**Mus musculus Cd82 (CD82 antigen)**

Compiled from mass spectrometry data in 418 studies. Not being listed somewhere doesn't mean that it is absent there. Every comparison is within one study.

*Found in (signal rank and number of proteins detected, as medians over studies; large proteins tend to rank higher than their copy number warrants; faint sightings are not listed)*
splenic red pulp macrophages; no. 540 of 6400 (1 study)
cortical thymic epithelial cells; no. 440 of 2900 (1 study)
γδT17 cells; no. 780 of 6100 (1 study)
peritoneal mast cells; no. 690 of 4700 (1 study)
corpus callosum; no. 780 of 5100 (2 studies, 410 to 1200)
Hoxb8-derived neutrophils; no. 750 of 3900 (1 study)
Hepa 1-6 cells; no. 960 of 6100 (2 studies, 520 to 1400)
C2C12 myotubes; no. 840 of 4700 (2 studies, 180 to 1500)
mast cells; no. 1000 of 6600 (1 study)
kidney glomerulus; no. 1200 of 8800 (1 study)
feces (microbial community with Mus musculus); no. 350 of 720 (2 studies, 320 to 390)
hepatocytes; no. 1100 of 6600 (3 studies, 420 to 3500)
spinal cord; no. 820 of 3500 (3 studies, 560 to 1900)
intestine; no. 1200 of 7600 (3 studies, 460 to 1300)
sciatic nerve; no. 1100 of 5500 (6 studies, 940 to 1700)
medial forebrain bundle; no. 610 of 1500 (1 study)
caudate putamen; no. 620 of 1500 (1 study)
colon epithelium (Mus musculus with Citrobacter rodentium); no. 1400 of 6300 (1 study)
spinal cord macrophages; no. 1600 of 8400 (1 study)
hypothalamus; no. 1400 of 6000 (7 studies, 1100 to 1800)
T-cell blasts; no. 1100 of 4100 (1 study)
primary myoblasts; no. 1100 of 4100 (1 study)
intestinal epithelial cells; no. 1500 of 7300 (1 study)
ventral mesencephalon; no. 690 of 1500 (1 study)
gonadal white adipose tissue; no. 590 of 1000 (1 study)
striatum; no. 1300 of 4900 (8 studies, middle half 930 to 2000)
feces; no. 590 of 990 (1 study)
circle of Willis; no. 1200 of 4000 (1 study)
pancreatic cancer organoids; no. 1400 of 5100 (1 study)
submandibular gland; no. 1200 of 3900 (1 study)
ileum; no. 1200 of 3800 (2 studies, 600 to 1800)
liver sinusoidal endothelial cells; no. 1600 of 6500 (1 study)
dorsal root ganglion; no. 1700 of 7900 (3 studies, 1100 to 1800)
mesangial cells; no. 1200 of 3500 (1 study)
ventral tegmental area; no. 1200 of 3200 (1 study)
cortex; no. 1500 of 5400 (2 studies, 530 to 2500)
peripheral nerve; no. 1100 of 2900 (1 study)
C2C12 cells; no. 1600 of 6100 (2 studies, 1400 to 1900)
prefrontal cortex; no. 1600 of 6200 (3 studies, 1600 to 3500)
small intestine epithelium; no. 1400 of 4200 (2 studies, 1100 to 1800)
thalamus; no. 1600 of 5200 (2 studies, 640 to 2500)
brain; no. 1600 of 5400 (33 studies, middle half 1200 to 2100)
spleen; no. 1800 of 6600 (11 studies, middle half 1200 to 2300)
superior mesenteric artery; no. 1100 of 2400 (1 study)
hippocampus; no. 1500 of 4300 (30 studies, middle half 1200 to 1900)
colon epithelial cells; no. 1700 of 5800 (4 studies, 1400 to 2100)
pancreas; no. 2000 of 7400 (2 studies, 1900 to 2100)
lung; no. 1600 of 5000 (17 studies, middle half 1400 to 2100)
natural killer cells; no. 1600 of 4600 (2 studies, 1200 to 2000)
reticulocytes; no. 1000 of 1900 (1 study)
pancreatic islets; no. 2200 of 8400 (3 studies, 1600 to 3100)
cerebellum; no. 1400 of 3600 (5 studies, 810 to 4200)
urine; no. 1100 of 2000 (1 study)
cerebral cortex; no. 1700 of 5000 (11 studies, middle half 1600 to 2600)
brain endothelial cells; no. 1800 of 5500 (3 studies, 1200 to 2600)
glomeruli; no. 2400 of 9700 (1 study)
small intestine; no. 1900 of 6000 (2 studies, 1100 to 2700)
marginal zone B cells; no. 1800 of 4900 (1 study)
splenic marginal zone B cells; no. 1800 of 4900 (1 study)
bone marrow; no. 1700 of 4400 (4 studies, 1400 to 1900)
pancreatic cancer cells; no. 2100 of 7100 (1 study)
cultured microglia; no. 2100 of 7000 (1 study)
gastric epithelial cells; no. 1700 of 4400 (1 study)
CD8+ T cells; no. 2100 of 6700 (12 studies, middle half 1800 to 2800)
thymus; no. 2300 of 7900 (2 studies, 2100 to 2500)
bone marrow-derived dendritic cells; no. 1500 of 3200 (1 study)
forebrain; no. 2300 of 7600 (1 study)
microglia; no. 2100 of 6500 (6 studies, 1600 to 3900)
CD4+ T cells; no. 2200 of 7100 (6 studies, 1100 to 3900)
glomerulus; no. 1700 of 4200 (3 studies, 630 to 1800)
kidney; no. 2000 of 5500 (22 studies, middle half 1600 to 2800)
nucleus accumbens; no. 1600 of 3400 (2 studies, 710 to 2400)
Th17 cells; no. 1800 of 4600 (2 studies, 1600 to 2000)
frontal cortex; no. 1800 of 4200 (1 study)
podocytes; no. 2000 of 5500 (2 studies, 1300 to 2800)
visceral adipose tissue; no. 2600 of 8700 (1 study)
sublingual gland; no. 1700 of 3900 (1 study)
saliva; no. 1300 of 2200 (1 study)
colon; no. 2500 of 7500 (5 studies, 1900 to 4700)
nucleus pulposus; no. 1900 of 4300 (1 study)
jejunum; no. 2200 of 5400 (3 studies, 1200 to 2800)
hepatoma cells; no. 2800 of 8600 (1 study)
IMG microglial cells; no. 2700 of 7700 (2 studies, 1500 to 3900)
bone marrow neutrophils; no. 1900 of 4000 (3 studies, 1200 to 2400)
AML12 cells; no. 2300 of 5800 (2 studies, 2000 to 2600)
primary hepatocytes; no. 2100 of 4900 (2 studies, 830 to 3500)
lineage-negative bone marrow cells; no. 2000 of 4000 (1 study)
intestinal organoids; no. 2100 of 4600 (3 studies, 1800 to 3000)
neural retina; no. 2400 of 6200 (2 studies, 2400 to 2500)
pulmonary artery smooth muscle cells; no. 1500 of 2200 (1 study)
peritoneal exudate cells; no. 2200 of 4700 (1 study)
liver; no. 2300 of 5200 (60 studies, middle half 1700 to 2800)
MutuDC cells; no. 2600 of 6400 (1 study)
femur; no. 2500 of 6200 (1 study)
thoracic aorta; no. 2900 of 7900 (1 study)
B cells; no. 2500 of 6000 (1 study)
kidney tubules; no. 2500 of 6100 (2 studies, 2400 to 2600)
prostate; no. 1800 of 3100 (2 studies, 1800 to 1900)
MEF cells; no. 2400 of 5100 (1 study)
subcutaneous adipose tissue; no. 3200 of 8700 (1 study)
midbrain; no. 2500 of 5100 (1 study)
blood myeloid cells; no. 2700 of 6000 (1 study)
distal colon; no. 2700 of 6000 (1 study)
retina; no. 2700 of 6100 (2 studies, 2500 to 2900)
macrophages; no. 2600 of 5500 (2 studies, 2100 to 3100)
muscle satellite cells; no. 1800 of 2700 (1 study)
olfactory bulb; no. 2100 of 3600 (1 study)
activated B cells; no. 3100 of 7800 (2 studies, 1200 to 5000)
Th2 cells; no. 3000 of 7200 (2 studies, 2200 to 3800)
stomach; no. 3200 of 7700 (3 studies, 2100 to 4000)
large intestine; no. 3200 of 7300 (1 study)
spleen B cells; no. 3000 of 5900 (2 studies, 2600 to 3300)
pelvis; no. 3000 of 6100 (1 study)
hematopoietic progenitor cells; no. 3100 of 6600 (1 study)
proximal colon; no. 3000 of 5900 (1 study)
muscle; no. 2300 of 3500 (1 study)
muscle stem cells; no. 3000 of 5900 (2 studies, 2200 to 3800)
forearm bone; no. 3200 of 6400 (1 study)
sperm; no. 2800 of 4700 (2 studies, 2600 to 3000)
peritoneal macrophages; no. 3300 of 6800 (1 study)
cytotoxic T cells; no. 3300 of 6600 (5 studies, 1900 to 3600)
skin fibroblasts; no. 3000 of 5400 (1 study)
T cells; no. 3500 of 7400 (1 study)
hippocampal CA pyramidal cell layer; no. 2500 of 3800 (1 study)
paw skin; no. 3400 of 6900 (2 studies, 3400 to 3500)
naive CD8+ T cells; no. 2900 of 4700 (2 studies, 2200 to 3500)
lymph node T cells; no. 3500 of 7000 (1 study)
skeletal muscle; no. 3700 of 7500 (2 studies, 2800 to 4500)
BV-2 cells; no. 3300 of 6200 (3 studies, 3100 to 3400)
left atrium; no. 3100 of 5300 (2 studies, 2400 to 3700)
right atrium; no. 3100 of 5500 (2 studies, 2500 to 3700)
ML-1 cells; no. 3600 of 7000 (1 study)
brown adipose tissue; no. 3800 of 7900 (1 study)
cardiomyocytes; no. 3300 of 5500 (1 study)
gonadal adipose tissue; no. 3500 of 6400 (1 study)
mIMCD3 cells; no. 3300 of 5400 (1 study)
embryonic fibroblasts; no. 3700 of 6900 (8 studies, middle half 2800 to 4200)
heart; no. 3100 of 4900 (3 studies, 3100 to 3600)
preosteoclasts; no. 3300 of 5600 (1 study)
Hoxb8 progenitor cells; no. 3100 of 4800 (1 study)
gonadal white adipocytes; no. 3900 of 7600 (1 study)
fibroblasts; no. 4100 of 7900 (1 study)
Ba/F3 cells; no. 3500 of 5700 (1 study)
lung adenocarcinoma cells; no. 3500 of 5500 (1 study)
heart left ventricle; no. 3400 of 5100 (1 study)
bone marrow-derived macrophages; no. 3900 of 6200 (3 studies, 2100 to 4500)
hippocampal graft (Homo sapiens with Mus musculus); no. 4400 of 7600 (1 study)
subcutaneous white adipose tissue; no. 3900 of 6100 (3 studies, 3400 to 4000)
ovary; no. 4200 of 6900 (2 studies, 3500 to 4800)
adipose tissue; no. 4100 of 6500 (1 study)
blood progenitor cells; no. 4900 of 8300 (1 study)
lung fibroblasts; no. 4500 of 7100 (1 study)
testis; no. 5800 of 8900 (2 studies, 4200 to 7400)

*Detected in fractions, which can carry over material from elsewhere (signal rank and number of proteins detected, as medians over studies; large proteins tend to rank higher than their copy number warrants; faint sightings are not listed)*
T-cell blasts, exosomes; no. 21 of 3100 (1 study)
cytotoxic T cells, extracellular vesicles; no. 41 of 1500 (1 study)
M1 myeloid leukemia cells, cell surface; no. 47 of 800 (1 study)
RAW264.7 cells, exosomes; no. 47 of 790 (1 study)
T-cell blasts, T-cell immunological synaptosomes; no. 98 of 3300 (1 study)
embryonic fibroblasts, cell surface; no. 48 of 570 (1 study)
testis, extracellular vesicles; no. 61 of 500 (1 study)
brain endothelial cells, extracellular vesicles; no. 220 of 4900 (1 study)
lung, extracellular vesicles; no. 160 of 2600 (1 study)
T cells, extracellular vesicles; no. 100 of 620 (1 study)
blood serum, extracellular vesicles (Mus musculus with Leishmania infantum); no. 70 of 280 (1 study)
HCA1 hepatocellular carcinoma cells, extracellular vesicles; no. 99 of 560 (1 study)
brain, myelin; no. 140 of 640 (5 studies, 45 to 190)
brain and spinal cord, myelin; no. 430 of 4400 (1 study)
MC3T3-E1 cells, matrix vesicles; no. 290 of 1600 (1 study)
splenic dendritic cells, plasma membrane; no. 270 of 1400 (1 study)
brain, extracellular vesicles; no. 300 of 1300 (3 studies, 170 to 330)
C2C12 myotubes, culture medium; no. 330 of 1200 (1 study)
B16-F10 cells, extracellular vesicles; no. 370 of 1500 (1 study)
brain microvessels, microvascular fragments; no. 940 of 9100 (1 study)
bone marrow-derived dendritic cells, phagosomes; no. 520 of 2300 (1 study)
striatum, synaptosomes; no. 1000 of 7800 (1 study)
dental epithelium, nucleus; no. 530 of 2000 (1 study)
liver, membranes; no. 630 of 2400 (1 study)
MH-S cells, extracellular vesicles; no. 900 of 4300 (1 study)
hippocampus, synaptosomes; no. 1400 of 8100 (1 study)
hepatic stellate cells, membranes; no. 1100 of 3900 (1 study)
brain, synaptoneurosomes; no. 1200 of 4300 (1 study)
cerebral cortex, synaptosomes; no. 1700 of 8100 (1 study)
liver, cytoplasm; no. 1800 of 6600 (1 study)
C2C12 cells, cytoplasm; no. 2000 of 6900 (1 study)
cerebral cortex, synaptoneurosomes; no. 2400 of 8600 (1 study)
hippocampus, cytosol; no. 2300 of 7800 (1 study)
bone marrow, membranes; no. 2400 of 8500 (1 study)

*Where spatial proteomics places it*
plasma membrane; liver

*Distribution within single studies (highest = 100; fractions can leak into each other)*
mesangial cells 100, podocytes 89, glomerular endothelial cells 9
brain 100, kidney 47, liver 46
lung 100, kidney 56, spleen 25
microglia 100, cultured microglia 81, BV-2 cells 32
brain 100, liver 54, kidney 45
spleen 100, brain 61, bone marrow 44, lung 33, down to gonadal adipose tissue 13
dorsal spinal cord 100, sciatic nerve 67, dorsal root ganglion 31, paw skin 11
fractions of 4T1 cells: small extracellular vesicles 100, motile vesicles 26, large extracellular vesicles 7, 2800 g pellet 6, down to blebbisomes 3

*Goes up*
low-quality vs standard-quality feeder layer, medium at 16 h — conditioned medium of lethally irradiated mouse 3T3-J2 fibroblast feeder cells — 3.5× (n=3)
LPS + IL-4 stimulation vs naive — primary B cells from mouse lymph nodes, activated in culture — 3.2× (n=3)
LPS and IL-4 (24 h) vs naive — CD19+ B cells sorted from lymph nodes of adult C57BL/6 mice — 2.4× (n=3)
anti-CD40 (40 h) vs naive — B cells purified from lymph nodes of adult C57BL/6 mice — 3.2× (n=3)
anti-CD40 + IL-4 (40 h) vs naive — B cells purified from lymph nodes of adult C57BL/6 mice — 4.7× (n=3)
anti-IgM (40 h) vs naive — B cells purified from lymph nodes of adult C57BL/6 mice — 1.8× (n=3)
anti-IgM + anti-CD40 (40 h) vs naive — B cells purified from lymph nodes of adult C57BL/6 mice — 2.9× (n=3)
4 weeks vs 1 week of age — brain of C57BL/6J mice — 12× (n=9)
8 weeks vs 4 weeks of age — brain of C57BL/6J mice — 1.7× (n=10)
3 months vs 1 month old, wild type — crude synaptic vesicle fraction from brains of mice — 2.4× (n=3)
10 months vs 1 month old, wild type — crude synaptic vesicle fraction from brains of mice — 2.9× (n=3)
FOXK1 overexpression vs empty vector, both activated with CD3/CD28 for 24 h — primary CD4+ T cells from mice transduced with a Foxk1 vector vs primary CD4+ T cells from mice transduced with an empty vector — 1.5× (n=4)
CD3/CD28 activation for 24 h vs non-stimulated, empty vector — primary CD4+ T cells from mice transduced with an empty vector — 2.4× (n=4)
CD3/CD28 activation for 48 h vs non-stimulated, empty vector — primary CD4+ T cells from mice transduced with an empty vector — 2.4× (n=4)
CD3/CD28 stimulation for 48 h vs not stimulated, Foxk1 knockout — CD8+ T cells from wild-type mice — 3.6× (n=4)
CYLD-deficient vs wild-type, day 3 of reprogramming — mouse embryonic fibroblasts and early iPSC colonies during reprogramming with Yamanaka factors — 2.6× (n=3)
CYLD-deficient vs wild-type, day 4 of reprogramming — mouse embryonic fibroblasts and early iPSC colonies during reprogramming with Yamanaka factors — 2.3× (n=3)
Rbm20 P635L knock-in vs wild type — NP-40 soluble fraction of left ventricles of 14-17 week old mice — 1.7× (n=6)
Rbm20 R636Q knock-in vs wild type — NP-40 soluble fraction of left ventricles of 14-17 week old mice — 1.6× (n=6)
day 4 neutrophils vs day 0 progenitors, control cells — neutrophils differentiated from mouse Hoxb8 cells for 4 days vs mouse Hoxb8 cell-derived progenitors, before differentiation — 7× (n=3)
LPS (24 h) vs untreated, in wild type cells — immortalized adult-derived mouse microglial (IMG) cells — 2.7× (n=3)
LPS (24 h) vs untreated, in Kdm5b knockout cells — immortalized adult-derived mouse microglial (IMG) cells — 2× (n=3)
differentiated enterocyte-like state (Wnt inhibition with IWP-2) vs crypt-like state (Wnt stimulation with CHIR99021) — mini-gut organoids grown from mouse Lgr5+ intestinal stem cells in Matrigel — 3.1× (n=3)
differentiated (Wnt inhibition, IWP-2) vs crypt-like (Wnt stimulation, CHIR99021) — mini-gut organoids grown in Matrigel from mouse Lgr5+ intestinal stem cells — 3.1× (n=3)
Mycobacterium tuberculosis infection (MOI 5, 24 h) vs uninfected — J774.2 mouse macrophage cells — 1.9× (n=3)
Foxn1 overexpression vs GFP control, both in normoxia — cultured mouse keratinocytes co-cultured with dermal fibroblasts — 2.6×
Foxn1 overexpression vs GFP control, both in hypoxia — cultured mouse keratinocytes co-cultured with dermal fibroblasts — 1.9×
4 weeks vs 1 week of age — kidney of C57BL/6J mice — 2.7× (n=10)
Slc6a6 (TauT) knockout vs wild type — Lin-negative leukemia stem cells sorted from spleens of leukemic mice — 2.8× (n=5)
NPLC0393 vs no NPLC0393, both with CCl4 — liver of male C57BL/6 mice — 1.3× (n=3)
4 weeks vs 1 week of age — liver of C57BL/6J mice — 1.8× (n=10)
Western diet with sugar water vs low-fat control diet — liver of adult male B6129SF1/J mice — 2.7× (n=10)
cold (5 °C) vs thermoneutral (30 °C), 3 weeks — liver of male C57BL/6J mice — 1.5× (n=8)
poly(I:C) (10 µg/ml, 24 h) vs untrained — macrophages differentiated in culture from mouse Hoxb8 progenitors with M-CSF — 1.9× (n=4)
IgE and IL-4 vs untreated — cultured primary mouse mast cells — 1.9× (n=4)
IL-4 and IL-33 vs untreated — cultured primary mouse mast cells — 1.7× (n=4)
day 21 vs day 7 of osteogenic differentiation — matrix vesicles isolated from extracellular matrix of MC3T3-E1 mouse osteoblast cultures — 1.5× (n=3)
bafilomycin A1 vs mock — MutuDC dendritic cell line from mouse — 2.5× (n=3)
beta-cell Vps41 knockout vs floxed control — pancreatic islets of female mice — 2.2× (n=3)
ERK inhibitor (24 h) vs DMSO — primary myoblasts isolated from mouse gastrocnemius muscle and expanded in culture — 2× (n=3)
IFN-γ activation vs resting — phagosomes isolated from RAW264.7 mouse macrophages — 2.1× (n=3)
round spermatids vs late diplotene spermatocytes — sorted male germ cells from mouse testis — 2.4× (n=3)
zygotene vs leptotene spermatocytes — sorted male germ cells from mouse testis — 3.8× (n=3)
early pachytene vs zygotene spermatocytes — sorted male germ cells from mouse testis — 7.5× (n=3)
hypoxia vs normoxia, wild type — murine T cells — 2× (n=4)
Mov10l1 conditional knockout vs littermate control — testes of adult mice — 2.9× (n=5)

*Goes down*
obese vs lean mice, SEC-isolated AdEVs — adipocyte-derived extracellular vesicles from epididymal white adipose tissue of male C57BL/6J mice, isolated by size-exclusion chromatography — 3.1× (n=4)
GATA-2 -77 enhancer mutant vs wild type — FACS-sorted blood progenitor cells from mice — 2.1× (n=3)
adenine-induced chronic kidney disease vs control diet, both vehicle-treated — tibial bone marrow of adult male C57BL/6JCrl mice — 1.7× (n=5)
PD184352 (2 uM) vs no inhibitor, both GP33-stimulated for 24 h — CD8 T cells sorted from lymph nodes of P14 TCR-transgenic mice after in vitro peptide stimulation — 2× (n=3)
insulin glargine vs vehicle, in Atm knockout — cerebellum of adult mice — 2.3× (n=3)
cycloheximide vs none, during 4.5 h anti-CD3 restimulation, wild type — in vitro activated cytotoxic T lymphocytes from mouse, maintained in IL-2 — 2.3× (n=4)
Cdc42 CRISPR deletion vs non-targeting control — OT-I cytotoxic T lymphocytes expanded in culture from mouse splenocytes — 1.6× (n=4)
Hpb infection (day 14) vs naive, in mast cell ST2 cKO mice — duodenum of adult MCPT5Cre x ST2f/f mast cell ST2 conditional knockout mice — 1.6× (n=4)
type 2 diabetes (DMSO vehicle) vs healthy control — hippocampus of adult mice — 1.7× (n=4)
Coxiella burnetii infection vs uninfected — extracellular vesicles from J774 mouse macrophage cultures — 3.1×
CCl4 vs olive oil control — liver of male C57BL/6 mice — 1.8× (n=3)
lanifibranor (30 mg/kg, 21 days) vs vehicle — liver of female Lal-/- (lysosomal acid lipase-deficient) mice — 1.6× (n=4)
liver-specific Lonp1 knockout vs wild type — liver of mice — 1.9× (n=3)
hepatocyte-specific Atg7 knockout vs control — cytoplasmic fraction of livers from 3-month-old C57BL/6 mice — 2.6×
partial hepatectomy vs control — liver of mice — 2.1× (n=7)
high-fat diet vs normal chow diet — liver of mice — 1.8× (n=8)
bleomycin (21 days) vs PBS, in wild type — lung of adult C57BL/6J mice — 1.5× (n=3)
Ndufs4 knockout vs non-targeting control — allograft tumors of mouse melanoma cells grown in C57BL/6 mice — 1.3× (n=4)
Erk1 R84S vs wild-type Erk1, day 3 — NIH3T3 mouse fibroblast stable clones expressing human Erk1 — 2.2× (n=3)
Erk1 R84H vs wild-type Erk1, day 3 — NIH3T3 mouse fibroblast stable clones expressing human Erk1 — 2.6× (n=3)
24 h 2D culture of primary hepatocytes vs whole liver — primary hepatocytes isolated from liver of adult male C57BL/6NTac mice and 2D-cultured vs liver of adult male C57BL/6NTac mice — 1.7× (n=8)
IFN-γ and LPS (24 h) vs untreated — mouse RAW264.7 macrophage cell line — 2.1× (n=3, technical repeats)
imiquimod with vehicle gel vs vehicle gel only — back skin of adult mice — 1.7× (n=6)
early diplotene vs late pachytene spermatocytes — sorted male germ cells from mouse testis — 3.6× (n=3)
smooth muscle-specific LRP1 knockout vs wild type — superior mesenteric artery of 14-week-old mice — 1.6× (n=4)

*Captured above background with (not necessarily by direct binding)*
LysoTag lysosome IP vs mock IP — anti-HA pull-downs from homozygous VPS35 D620N knock-in mouse embryonic fibroblasts — 5.6× (n=6)
hydroxylamine-treated vs no-hydroxylamine control, untreated cells — acyl-biotin exchange pull-downs from immortalized mouse bone marrow-derived macrophages — quantified only in untreated HA+ (n=3)
hydroxylamine-treated vs no-hydroxylamine control, LPS-stimulated cells — acyl-biotin exchange pull-downs from immortalized mouse bone marrow-derived macrophages — quantified only in LPS HA+ (n=3)

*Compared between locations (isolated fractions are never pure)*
big EVs vs small EVs — Mus musculus 4T1 cells — 6.6× lower (n=3)
MoVes vs small EVs — extracellular vesicles from mouse 4T1 breast cancer cells — 3.4× lower (n=3)
MoVes vs large EVs — extracellular vesicles from mouse 4T1 breast cancer cells — 3.2× higher (n=3)
isolated brain endothelial cells vs full brain tissue — Mus musculus — 3× lower (n=4)
dorsal spinal cord vs dorsal root ganglia — Mus musculus — 3.2× higher (n=6)
villi vs crypts, both pair-fed — Mus musculus — quantified only in Villi pair-fed (n=7)
kidney vs brain — Mus musculus — 2.2× lower (n=2)
kidney vs brain — Mus musculus — 2.3× lower (n=2)
lobule layer 8 vs lobule layer 1 — hepatocytes sorted by CD73 and E-cadherin from mouse liver — 1.8× lower (n=5)
liver vs brain — Mus musculus — 2.2× lower (n=2)
liver vs brain — Mus musculus — 1.9× lower (n=2)
lung vs kidney — Mus musculus — 1.5× higher (n=3)
lung vs liver — Mus musculus membranes — 6.1× higher (n=3)
mesangial cells vs endothelial cells — Mus musculus — 11× higher (n=5)
sorted mast cells vs total peritoneal exudate cells — Mus musculus — 8.1× higher (n=6)
pDC vs cDC2 — Mus musculus — 2.2× lower (n=4)
podocytes vs endothelial cells — Mus musculus — 9.6× higher (n=5)
TIS vs parental cell lysate — Mus musculus T-cell blasts — 180× higher (n=3)
exosomes vs parental cell lysate — Mus musculus T-cell blasts — 990× higher (n=3)
TIS vs parental cell lysate — Mus musculus T-cell blasts — 41× higher (n=3)
exosomes vs parental cell lysate — Mus musculus T-cell blasts — 64× higher (n=3)
CD8+ vs CD4+ T-cell blast lysate — Mus musculus T-cell blasts — 4.3× higher (n=3)